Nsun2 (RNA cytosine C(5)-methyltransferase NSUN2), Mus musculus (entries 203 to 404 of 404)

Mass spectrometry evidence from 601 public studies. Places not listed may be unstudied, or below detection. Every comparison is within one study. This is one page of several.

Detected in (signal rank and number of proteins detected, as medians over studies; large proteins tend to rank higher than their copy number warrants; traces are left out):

  primary hepatocytes; #1900 of 4900 (2 studies, 1600 to 2200)
  cardiac endothelial cells; #1300 of 2100 (1 study)
  colon absorptive progenitor cells; #1100 of 1600 (1 study)
  round spermatids; #2100 of 6100 (2 studies, 1600 to 2700)
  intestine; #2400 of 7600 (3 studies, 1300 to 3100)
  tail tendon; #1300 of 2300 (1 study)
  kidney glomerulus; #2600 of 8800 (1 study)
  cecum; #1800 of 4200 (1 study)
  dorsal root ganglion macrophages; #1200 of 1900 (1 study)
  sublingual gland; #1800 of 3900 (1 study)
  skeletal muscle; #2300 of 6500 (3 studies, 970 to 2900)
  3T3-L1 adipocytes; #1500 of 3000 (1 study)
  epididymal white adipose tissue; #2200 of 5500 (4 studies, 2000 to 3300)
  soleus muscle; #2100 of 4900 (4 studies, 1300 to 3000)
  neural retina; #2300 of 6200 (2 studies, 2200 to 2500)
  gonadal adipose tissue; #2400 of 6400 (1 study)
  striatum; #2500 of 7200 (4 studies, 2200 to 4500)
  lung; #2400 of 6300 (14 studies, middle half 2000 to 2600)
  dorsal root ganglion; #2700 of 7900 (3 studies, 2400 to 2800)
  submandibular gland; #1900 of 3900 (1 study)
  midbrain; #2200 of 5100 (1 study)
  TtT/GF cells; #1400 of 2000 (1 study)
  bone marrow neutrophils; #1900 of 3800 (2 studies, 1600 to 2200)
  calvarial osteoblasts; #2100 of 4800 (1 study)
  subcutaneous adipose tissue; #2900 of 8700 (1 study)
  rectus femoris muscle; #1600 of 2700 (1 study)
  bone marrow-derived dendritic cells (Mus musculus with Murine coronavirus); #1600 of 2600 (1 study)
  cerebral cortex; #2500 of 6300 (7 studies, 1300 to 3200)
  mast cells; #2500 of 6600 (1 study)
  kidney; #2400 of 5800 (18 studies, middle half 2000 to 3000)
  forebrain; #2700 of 7600 (1 study)
  mesangial cells; #1900 of 3500 (1 study)
  splenic red pulp macrophages; #2500 of 6400 (1 study)
  heart left ventricle; #2200 of 5000 (3 studies, 1400 to 2800)
  GT1-7 cells; #1900 of 3700 (1 study)
  alveolar type 2 cells; #1900 of 3700 (1 study)
  primary neurons; #3000 of 9200 (1 study)
  quadriceps muscle; #2100 of 4200 (2 studies, 1700 to 2500)
  glomerulus; #2300 of 5100 (4 studies, 1900 to 3100)
  subcutaneous white adipose tissue; #2500 of 6100 (3 studies, 1800 to 2600)
  glomerular endothelial cells; #2100 of 4000 (1 study)
  thalamus; #3100 of 8800 (1 study)
  hippocampal neurons; #2800 of 7300 (2 studies, 2700 to 3000)
  bone marrow-derived dendritic cells; #1800 of 2900 (2 studies, 1700 to 1900)
  cardiomyocytes; #2600 of 5800 (2 studies, 1900 to 3200)
  brown adipose tissue; #2500 of 5300 (6 studies, 1100 to 3400)
  blood myeloid cells; #2600 of 6000 (1 study)
  C2C12 myotubes; #2100 of 3800 (3 studies, 1300 to 2400)
  visceral adipose tissue; #2800 of 6400 (2 studies, 2700 to 2800)
  saliva; #1800 of 2700 (1 study)
  cerebellum; #2700 of 6000 (6 studies, 2000 to 3500)
  blood basophils; #2200 of 3700 (1 study)
  oocytes; #2200 of 3700 (3 studies, 500 to 2300)
  heart; #2500 of 4800 (11 studies, middle half 2300 to 2800)
  hypothalamus; #3100 of 7100 (3 studies, 2800 to 4300)
  muscle; #2200 of 3500 (2 studies)
  retina; #2700 of 5400 (6 studies, 1500 to 3500)
  right atrium; #2800 of 5500 (2 studies, 2400 to 3200)
  gonadal white adipocytes; #3300 of 7600 (1 study)
  left atrium; #2800 of 5300 (2 studies, 2400 to 3100)
  cortical cultures (Mus musculus with Human alphaherpesvirus 1); #2400 of 4100 (1 study)
  kidney tubules; #3000 of 6100 (2 studies, 2800 to 3200)
  cortical cultures; #2500 of 4200 (1 study)
  hippocampus; #2900 of 5700 (12 studies, middle half 2700 to 3400)
  brain endothelial cells; #3100 of 6400 (2 studies, 2600 to 3600)
  sciatic nerve; #3100 of 6400 (5 studies, 1400 to 4400)
  prefrontal cortex; #3100 of 6300 (2 studies, 2900 to 3300)
  lung neutrophils; #2500 of 4000 (2 studies, 2500 to 2600)
  brain; #3100 of 6000 (27 studies, middle half 2600 to 3700)
  adipose tissue; #3300 of 6500 (1 study)
  right ventricle; #2900 of 4900 (3 studies, 2500 to 3300)
  left ventricle; #2900 of 4900 (4 studies, 2500 to 3600)
  aorta; #3000 of 4800 (1 study)
  cultured hippocampal neurons; #2900 of 4400 (1 study)
  thoracic aorta; #4000 of 7900 (1 study)
  nucleus accumbens; #3400 of 5400 (1 study)
  cortex; #4600 of 6700 (1 study)

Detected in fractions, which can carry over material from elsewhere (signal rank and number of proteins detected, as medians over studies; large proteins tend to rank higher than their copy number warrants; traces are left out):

  embryonic stem cells, nuclear extract; #91 of 3200 (2 studies, 67 to 120)
  embryonic fibroblasts, chromatin gradient fraction 5; #64 of 570 (1 study)
  embryonic stem cells, chromatin; #170 of 3400 (6 studies, 96 to 340)
  early differentiated embryonic stem cells, chromatin; #240 of 4200 (1 study)
  epiblast stem cells, chromatin; #230 of 4000 (1 study)
  embryonic stem cells, nucleus; #270 of 4200 (3 studies, 59 to 300)
  embryonic stem cells, cytosol; #240 of 3300 (1 study)
  iKras PDAC cells, RNA-bound proteins (OOPS interface); #210 of 2200 (1 study)
  pluripotent stem cells, chromatin; #450 of 5600 (1 study)
  embryonic stem cells, ribosome pellet; #180 of 730 (1 study)
  embryonic stem cells, ribosome-associated proteins; #200 of 730 (1 study)
  bone marrow, cytoplasm; #680 of 7300 (1 study)
  MH-S cells, extracellular vesicles; #530 of 4300 (1 study)
  embryonic stem cells, mitotic chromosomes; #490 of 3100 (1 study)
  primary myoblasts, cytoplasm; #590 of 3800 (1 study)
  SCLC cells, extracellular vesicles; #460 of 2300 (1 study)
  stem cells, chromatin; #640 of 4300 (1 study)
  mesothelial cells, cytosol; #660 of 4200 (1 study)
  liver, extracellular matrix; #630 of 2800 (1 study)
  small intestinal epithelial cells, cytosol; #840 of 4900 (1 study)
  C2C12 cells, cytoplasm; #1000 of 6900 (1 study)
  bone marrow, membranes; #1200 of 8500 (1 study)
  embryonic fibroblasts, membranes; #780 of 3700 (1 study)
  pancreas, soluble fraction; #840 of 4000 (1 study)
  hepatic stellate cells, cytosol; #770 of 3100 (1 study)
  liver, nucleus; #800 of 2800 (1 study)
  iKras PDAC cells, OOPS organic phase; #810 of 2800 (1 study)
  liver, post-nuclear supernatant; #1000 of 3800 (1 study)
  gastrocnemius muscle, soluble fraction; #1100 of 4300 (1 study)
  liver, cytoplasm; #1700 of 6600 (1 study)
  liver, nuclear extract; #1700 of 6500 (1 study)

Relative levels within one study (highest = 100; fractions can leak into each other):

  blastocyst 100, morula 46, metaphase II oocytes 3, 4-cell embryo 2, down to 8-cell embryo 2
  liver 100, kidney 52, brain 49
  thymus 100, spleen 75, lung 10, kidney 4
  blastocyst 100, morula 58, 8-cell embryo 45, 4-cell embryo 29, down to late 2-cell embryo 24
  BV-2 cells 100, microglia 38, cultured microglia 16
  liver 100, kidney 70, brain 53
  bone marrow 100, spleen 89, small intestine 77, large intestine 52, down to heart 24
  paw skin 100, dorsal root ganglion 7, dorsal spinal cord 4, sciatic nerve 2
  fractions of neural stem cells: cytosol 100, whole 51, nucleus 40
  fractions of 4T1 cells: blebbisomes 100, small extracellular vesicles 65, large extracellular vesicles 48, 2800 g pellet 19, down to motile vesicles 16

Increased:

  3T3-L1 adipocytes differentiated in culture; Lactobacillus reuteri lysate vs untreated, day 8 of differentiation: 1.7x (n=4)
  primary B cells from mouse lymph nodes, activated in culture; LPS + IL-4 stimulation vs naive: 3x (n=3)
  primary B cells from mouse lymph nodes; activated vs naive: 2.9x (n=3)
  CD19+ B cells sorted from lymph nodes of adult C57BL/6 mice; LPS and IL-4 (24 h) vs naive: 1.9x (n=3)
  splenic CD23+ B cells from mice, purified and stimulated in vitro; TLR9 ligand added vs none, in wild-type B cells stimulated with anti-IgM and anti-CD40: 1.3x (n=4)
  splenic CD23+ B cells from mice, purified and stimulated in vitro; TLR9 ligand added vs none, in Rock1 knockout B cells stimulated with anti-IgM and anti-CD40: 1.3x (n=4)
  B cells purified from lymph nodes of adult C57BL/6 mice; anti-CD40 + IL-4 (40 h) vs naive: 1.7x (n=3)
  B cells purified from lymph nodes of adult C57BL/6 mice; anti-IgM (40 h) vs naive: 2.2x (n=3)
  B cells purified from lymph nodes of adult C57BL/6 mice; anti-IgM + anti-CD40 (40 h) vs naive: 2.8x (n=3)
  B cells purified from lymph nodes of adult C57BL/6 mice; anti-IgM + anti-CD40 + IL-4 (40 h) vs naive: 2.8x (n=3)
  B cells purified from lymph nodes of adult C57BL/6 mice; anti-IgM + IL-4 (40 h) vs naive: 2.2x (n=3)
  blastocysts from C57BL/6J female x PWK/PhJ male mice, cultured in vitro from 8-cell embryos vs full-grown oocytes of C57BL/6J female mice; blastocyst vs full-grown oocyte: 6.7x (n=2)
  naive CD4 T cells sorted from lymph nodes of mice; 24 h anti-CD3/CD28 activation vs resting, wild type: 2x (n=3)
  CD8+ T cells from wild-type mice; CD3/CD28 stimulation for 48 h vs not stimulated, Foxk1 knockout: 1.6x (n=4)
  mouse embryonic fibroblasts and early iPSC colonies during reprogramming with Yamanaka factors; day 3 vs day 0 of reprogramming, wild-type: 2.8x (n=3)
  mouse embryonic fibroblasts and early iPSC colonies during reprogramming with Yamanaka factors; day 3 vs day 0 of reprogramming, CYLD-deficient: 2.7x (n=3)
  mouse embryonic stem cells (E14TG2a) differentiated towards epiblast-like cells; 48 h of epiblast-like cell induction vs untreated: 1.6x (n=4)
  mouse E14Tg2a embryonic stem cells; 2iL to serum/LIF for 3 days vs 2iL: 1.5x (n=3)
  kidney of male mice; ischemia-reperfusion injury vs sham, both on control diet: 1.6x (n=3)
  liver of C57BL/6N-background mice; Apc/Smad4 intestinal cancer cachexia vs wild-type littermates, females: 1.4x (n=2)
  liver of LAP-tTA/tetO-MYC mice; MYC-driven hepatocellular carcinoma (MYC on) vs normal liver (MYC off): 4.9x (n=9)
  liver of mice; liver-specific Lonp1 knockout vs wild type: 2.2x (n=3)
  liver of mice; long-acting glucagon analogue vs vehicle, wild type on high-fat diet: 2.1x (n=4)
  mouse MBEC4 brain microvascular endothelial cells; low arginine vs normal arginine medium, both with DMSO: 1.6x (n=3)
  mouse MBEC4 brain microvascular endothelial cells; low arginine vs normal arginine medium, both with GCN2iB: 1.5x (n=3)
  oocyte-like cells (mini-oocytes) induced in culture from mouse embryonic stem cells vs fully grown oocytes collected from ovaries of mice; 4F mini-oocytes (day 21) vs in vivo fully grown oocytes: 3.6x (n=3)
  oocyte-like cells (mini-oocytes) induced in culture from mouse embryonic stem cells vs fully grown oocytes collected from ovaries of mice; 8F mini-oocytes (day 21) vs in vivo fully grown oocytes: 3.1x (n=3)
  naive CD4+ T cells purified from spleens of mice; 24 h activation with anti-CD3/CD28 vs resting, young mice: 1.7x (n=3)
  primary hepatocytes isolated from liver of adult male C57BL/6NTac mice and 2D-cultured vs liver of adult male C57BL/6NTac mice; 24 h 2D culture of primary hepatocytes vs whole liver: 2.8x (n=8)

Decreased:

  secreted proteins in concentrated culture supernatant of mouse 9091 pancreatic cancer cells; trametinib plus nintedanib (3 days) vs untreated: 2.3x (n=3)
  secreted proteins in concentrated culture supernatant of mouse 9091 pancreatic cancer cells; trametinib plus nintedanib (7 days) vs untreated: 1.6x (n=3)
  single pre-implantation mouse embryos; mTOR inhibitor (5 days) vs normal E4.5: 1.6x (n=4)
  membrane fraction of bone marrow cells from INR leukemic mice co-cultured with bone marrow endothelial cells; Compound 27 Elovl1 inhibitor (7 days) vs vehicle: 2.1x (n=3)
  brain of C57BL/6J mice; 4 weeks vs 1 week of age: 2.1x (n=9)
  decellularized extracellular matrix of colon from mice; DSS colitis day 80 vs healthy: 2.2x (n=5)
  EpCAM+ colonic epithelial cells sorted from distal colon of C57BL/6 mice; C. rodentium-attached vs non-attached cells, wild-type infection at 6 dpi: 1.7x (n=3)
  EpCAM+ colonic epithelial cells sorted from distal colon of C57BL/6 mice; C. rodentium-attached vs non-attached cells, CRM12 infection at 6 dpi: 1.5x (n=3)
  chromatin purified by SPACE from 46C mouse embryonic stem cells; 2i + LIF medium vs serum + LIF medium: 1.8x (n=2)
  mouse embryonic stem cell-derived gastruloids; 120 h vs 0 h: 1.5x (n=3)
  neutrophils differentiated from mouse Hoxb8 cells for 4 days vs mouse Hoxb8 cell-derived progenitors, before differentiation; day 4 neutrophils vs day 0 progenitors, control cells: 2.4x (n=3)
  mini-gut organoids grown from mouse Lgr5+ intestinal stem cells in Matrigel; differentiated enterocyte-like state (Wnt inhibition with IWP-2) vs crypt-like state (Wnt stimulation with CHIR99021): 2x (n=3)
  mini-gut organoids grown in Matrigel from mouse Lgr5+ intestinal stem cells; differentiated (Wnt inhibition, IWP-2) vs crypt-like (Wnt stimulation, CHIR99021): 1.9x (n=3)
  kidney of C57BL/6J mice; 4 weeks vs 1 week of age: 1.5x (n=10)
  quiescent primary lung fibroblasts from mice, grown to confluence in culture; 450 mOsm/l medium vs 350 mOsm/l control, both at 37 °C: 1.4x (n=2)
  oocytes isolated from mouse ovaries; postnatal day 5 vs day 2: 1.7x (n=6)
  oocytes isolated from mouse ovaries; postnatal day 10 vs day 5: 1.7x (n=6)
  oocytes isolated from mouse ovaries; postnatal day 15 vs day 10: 2.2x (n=6)
  phagosomes isolated from RAW264.7 mouse macrophages; IFN-γ activation vs resting: 1.7x (n=3)
  spleen of C57BL/6J mice; 4 weeks vs 1 week of age: 1.5x (n=10)

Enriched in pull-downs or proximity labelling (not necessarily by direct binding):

  biotin-poly-dG (15-mer) pull-downs from brain lysate of 16-week-old C57BL/6J mice vs biotin-poly-dA (15-mer) pull-downs from brain lysate of 16-week-old C57BL/6J mice; poly-dG pull-down vs poly-dA pull-down: quantified only in poly-dG (n=2)
  streptavidin pull-downs of EdU-labelled DNA-bound proteins from murine polyomavirus-infected C57 mouse embryonic fibroblasts; EdU pulse vs DMSO control, harvested immediately: 7.9x (n=5)
  streptavidin pull-downs of EdU-labelled DNA-bound proteins from murine polyomavirus-infected C57 mouse embryonic fibroblasts; EdU pulse-chase (2 h) vs DMSO control with 2 h chase: 6.5x (n=5)
  nuclear extracts of mouse embryonic stem cells incubated with beads; Klf2 pull-down vs control pull-down: 3.6x (n=2, technical repeats)
  EU-RNA click-chemistry pull-downs from mouse embryonic stem cells; EU-labelled vs no-EU control, 0 h of NANOG degradation: 8.4x (n=3)
  EU-RNA click-chemistry pull-downs from mouse embryonic stem cells; EU-labelled vs no-EU control, 2 h of NANOG degradation: 3.8x (n=3)
  EU-RNA click-chemistry pull-downs from mouse embryonic stem cells; EU-labelled vs no-EU control, 6 h of NANOG degradation: 2.8x (n=3)
  oligo-dT pull-downs of mRNA-bound proteins from mouse mIMCD-3 cells; UV-crosslinked vs non-crosslinked oligo-dT pull-down, normoxia: 3.3x (n=4)
  oligo-dT pull-downs of mRNA-bound proteins from mouse mIMCD-3 cells; UV-crosslinked vs non-crosslinked oligo-dT pull-down, hypoxia: 5.4x (n=3)
  RIME antibody pull-downs from mouse Neuro-2a cells; anti-ARGLU1 pull-down vs IgG, both dexamethasone-treated: 22x (n=2)
  nucleic acid affinity pull-downs from lysates of mouse RAW 264.7 macrophages; RNA:ISD hybrid vs single-stranded ISD DNA: quantified only in RNA:DNA hybrid (n=4)
  sciatic nerve axoplasm of mice, pulled down with biotinylated RNA; B2 SINE 5' fragment RNA pull-down vs biotin-only pull-down: 3.6x (n=3)
  sciatic nerve axoplasm of mice, pulled down with biotinylated RNA; B2 SINE 3' fragment RNA pull-down vs biotin-only pull-down: 2.7x (n=3)
  anti-EED pull-downs from mouse trophoblast stem cells; EED pull-down from wild-type vs Eed knockout cells: 9.7x (n=3)

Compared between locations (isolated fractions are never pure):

  extracellular vesicles from mouse 4T1 breast cancer cells; MoVes vs small EVs: 3.7x lower (n=3)
  extracellular vesicles from mouse 4T1 breast cancer cells; MoVes vs large EVs: 3.5x lower (n=3)
  Mus musculus; isolated brain endothelial cells vs full brain tissue: 1.8x higher (n=4)
  Mus musculus; GFP-positive interneurons vs GFP-negative cells, both from sham mice: 1.8x higher (n=6)
  Mus musculus; dorsal spinal cord vs dorsal root ganglia: 1.6x lower (n=6)
  Mus musculus; villi vs crypts, both pair-fed: 1.7x lower (n=7)
  Mus musculus nuclear extract; kidney vs liver, ZT4: 1.8x lower (n=3)
  Mus musculus; liver vs brain: 2x higher (n=2)
  Mus musculus; liver vs brain: 1.9x higher (n=2)
  mouse neural stem cells; nucleus vs cytosol: 2.3x lower (n=4)
  Mus musculus; pDC vs cDC1: 1.6x lower (n=4)
  Mus musculus; outer nuclear layer vs photoreceptor segments, in control mice: 2.1x higher (n=6)
  Mus musculus T-cell blasts; TIS vs parental cell lysate: 16x lower (n=3)
  Mus musculus T-cell blasts; exosomes vs parental cell lysate: 5.5x lower (n=3)
  Mus musculus T-cell blasts; TIS vs parental cell lysate: 2x lower (n=3)
  Mus musculus T-cell blasts; exosomes vs parental cell lysate: 5x lower (n=3)

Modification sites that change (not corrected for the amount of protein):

  S592 phosphorylation (Q1HFZ0): mouse Ba/F3 pro-B cells expressing JAK2; JAK2 V617F vs wild-type JAK2, both untreated: 2.8x higher (n=4)
  S592 phosphorylation (Q1HFZ0): mouse Ba/F3 pro-B cells expressing JAK2; EPO vs untreated, wild-type JAK2: 2.1x higher (n=4)
  S592 phosphorylation (Q1HFZ0): ULK1/ULK2 double knockout mouse embryonic fibroblasts; HBSS starvation (1 h) vs fed DMEM, in ULK1-re-expressing cells: 1.8x higher (n=5)
  S723 phosphorylation (Q1HFZ0): mouse Ba/F3 cells expressing FLT3-ITD with the insertion in the juxtamembrane domain; quizartinib (24 h) vs untreated: 1.6x higher (n=4)
  S723 phosphorylation (Q1HFZ0): quiescent primary lung fibroblasts from mice, grown to confluence in culture; 450 mOsm/l medium vs 350 mOsm/l control, both at 37 °C: 1.6x lower (n=2)